Tc00.1047053506989.20 (C2H2-type domain-containing protein), Trypanosoma cruzi [Q4DWA4]

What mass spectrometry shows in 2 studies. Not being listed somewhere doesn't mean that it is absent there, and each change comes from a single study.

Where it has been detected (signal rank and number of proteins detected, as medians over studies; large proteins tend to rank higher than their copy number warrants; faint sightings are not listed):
  amastigotes [rank 530 of 4700 (1 study)]
  trypomastigotes [rank 1200 of 3400 (1 study)]
  cultured cells (Trypanosoma cruzi with Rattus norvegicus) [rank 1800 of 3100 (1 study)]
  cultured cells [rank 1900 of 3200 (1 study)]
  epimastigotes [rank 3300 of 7500 (1 study)]

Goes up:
  amastigote vs epimastigote stage — Trypanosoma cruzi CL Brener parasites — 9.5× (n=8)

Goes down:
  metacyclic trypomastigotes vs epimastigotes — Trypanosoma cruzi Sylvio X10 metacyclic trypomastigotes purified from culture vs Trypanosoma cruzi Sylvio X10 epimastigotes from axenic culture — 1.7× (n=4)